== RPP1A, Large ribosomal subunit protein P1A in Saccharomyces cerevisiae [P05318] ==

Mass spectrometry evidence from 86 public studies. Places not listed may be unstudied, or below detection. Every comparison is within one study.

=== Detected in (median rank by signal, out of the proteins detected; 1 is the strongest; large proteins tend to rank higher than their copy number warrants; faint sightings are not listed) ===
colonies — no. 46 of 2500 (1 study)
meiotic cells — no. 230 of 2600 (1 study)
cultured cells — no. 340 of 2900 (72 studies, middle half 150 to 640)

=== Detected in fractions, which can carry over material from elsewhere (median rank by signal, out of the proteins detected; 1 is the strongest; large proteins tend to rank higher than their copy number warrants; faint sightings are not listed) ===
cultured cells, nucleus — no. 32 of 3300 (1 study)
cultured cells, 24,000 g pellet — no. 62 of 3400 (1 study)
cultured cells, 12,000 g pellet — no. 81 of 3600 (1 study)
cultured cells, 6,000 g pellet — no. 87 of 4000 (1 study)
cultured cells, 78,000 g pellet — no. 75 of 2800 (1 study)
cultured cells, 1,000 g pellet — no. 110 of 3900 (1 study)
cultured cells, cytosol — no. 92 of 2600 (1 study)
cultured cells, 3,000 g pellet — no. 120 of 3900 (1 study)
cultured cells, soluble fraction — no. 99 of 2700 (2 studies, 69 to 130)
cultured cells, size-exclusion fraction 5 (high molecular weight) — no. 72 of 610 (1 study)
cultured cells, size-exclusion fraction 6 (high molecular weight) — no. 74 of 580 (1 study)
cultured cells, vacuoles — no. 200 of 2000 (2 studies, 130 to 270)
cultured cells, mitochondria — no. 410 of 2800 (2 studies, 380 to 430)
cultured cells, insoluble fraction — no. 680 of 3000 (2 studies, 660 to 700)
cultured cells, ribosomes — no. 550 of 1900 (1 study)

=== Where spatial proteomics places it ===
ribosome — yeast cells

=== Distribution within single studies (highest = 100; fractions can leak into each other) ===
fractions of cultured cells: 100 kDa filter retentate 100, 50 kDa filter retentate 61, 30 kDa filter retentate 16
fractions of cultured cells: 78,000 g pellet 100, 24,000 g pellet 58, cytosol 33, 12,000 g pellet 30, down to 6,000 g pellet 20

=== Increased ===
46 °C for 10 min vs 25 °C — soluble fraction of Saccharomyces cerevisiae cultures — 1.8-fold (n=3)
46 °C for 30 min vs 25 °C — soluble fraction of Saccharomyces cerevisiae cultures — 2-fold (n=3)
Zeocin vs untreated, in wild-type cells — chromatin fraction of alpha-factor G1-arrested Saccharomyces cerevisiae cells — 1.6-fold (n=3)
42 °C for 30 min vs 25 °C, control strain — Saccharomyces cerevisiae anchor-away strain cells — 2.5-fold (n=3)
Hsf1 depletion with Msn2/Msn4 deletion vs control strain, at 37 °C for 30 min — Saccharomyces cerevisiae anchor-away strain cells — 1.8-fold (n=3)
0.45 mM H2O2 (15 min) vs untreated, monosome fraction — sucrose gradient fractions of formaldehyde-crosslinked cytoplasmic extracts from Saccharomyces cerevisiae BY4741 cells — 54-fold (n=4)
10 mM 3-AT (15 min) vs untreated, monosome fraction — sucrose gradient fractions of formaldehyde-crosslinked cytoplasmic extracts from Saccharomyces cerevisiae BY4741 cells — 110-fold (n=4)
PAN3 deletion vs wild type — Saccharomyces cerevisiae cells — 1.7-fold (n=4)
atg13 deletion vs wild type, both under nitrogen starvation — Saccharomyces cerevisiae W303-derived yeast cells — 2.4-fold (n=3)
atg13 pho81 double deletion vs wild type, both under nitrogen starvation — Saccharomyces cerevisiae W303-derived yeast cells — 1.9-fold (n=3)

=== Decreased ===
psr1 psr2 double deletion vs wild type — Saccharomyces cerevisiae P1 strain colonies grown 4 days on GMA medium — 1.8-fold (n=3)
tunicamycin (4 h) vs untreated — wild-type Saccharomyces cerevisiae cells grown in SCD medium — 1.8-fold (n=4)
42 °C for 30 min then recovery at 25 °C vs 25 °C — soluble fraction of Saccharomyces cerevisiae cultures — 1.6-fold (n=3)
42 °C for 60 min vs 25 °C, Hsf1-depleted Msn2/4-deleted cells — Saccharomyces cerevisiae cells — 8.6-fold (n=3)
8 mM DTT (2 h) vs untreated — whole-cell homogenate of Saccharomyces cerevisiae (strain SSY122) cells grown in SCD medium — 1.9-fold (n=3)

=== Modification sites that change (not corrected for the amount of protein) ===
S96 phosphorylation (P05318): starvation vs exponential growth — Saccharomyces cerevisiae BY4741 cells — 4.3-fold lower (n=2)